**Metabolite changes in human BT-474 breast cancer cells after 500 nM GSK2194069**

BT-474 human breast cancer cells were treated for 24 h with 500 nM GSK2194069 or with DMSO vehicle, and their intracellular metabolites were measured by negative-mode HILIC mass spectrometry. GSK2194069 inhibits fatty acid synthase (FASN), the enzyme that builds palmitate from acetyl-CoA and malonyl-CoA.

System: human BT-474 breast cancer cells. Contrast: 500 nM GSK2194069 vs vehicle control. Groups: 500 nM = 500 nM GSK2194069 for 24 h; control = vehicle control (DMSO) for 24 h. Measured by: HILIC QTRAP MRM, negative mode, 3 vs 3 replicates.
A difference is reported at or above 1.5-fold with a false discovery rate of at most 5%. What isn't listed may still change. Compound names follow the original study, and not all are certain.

Of 52 compounds tested, 6 were higher and 9 lower in “500 nM” than in “control”.

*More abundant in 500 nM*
- Malonic acid — 440x, 3/3 agree, q=2e-07
- Malonyl-CoA — 30x, 3/3 agree, q=2e-07
- Succinic acid — 9.2x, 3/3 agree, q=4e-06
- Succinyl-CoA — 3.1x, 3/3 agree, q=0.0002
- Propionyl-CoA — 1.8x, 3/3 agree, q=0.005
- Acetyl-CoA — 1.8x, 3/3 agree, q=0.0002

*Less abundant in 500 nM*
- Butyryl-CoA — 19x, 3/3 agree, q=4e-06
- Lauroyl-CoA — 7.9x, 3/3 agree, q=0.0008
- Myristoyl-CoA — 6x, 3/3 agree, q=0.003
- Palmitoyl-CoA — 5.1x, 3/3 agree, q=0.0004
- Palmitoleoyl-CoA — 2.3x, 3/3 agree, q=0.005
- GSSG — 2.1x, 3/3 agree, q=0.003
- Pyruvic acid — 1.9x, 3/3 agree, q=0.0003
- Cystine — 1.6x, 3/3 agree, q=0.007
- Myristic acid — 1.6x, 3/3 agree, q=0.005

Malonate shows the largest increase, followed by malonyl-CoA and succinate. Butyryl-, lauroyl-, myristoyl-, palmitoyl- and palmitoleoyl-CoA decrease. This pattern points to blocked use of malonyl-CoA, with malonate possibly restraining succinate dehydrogenase.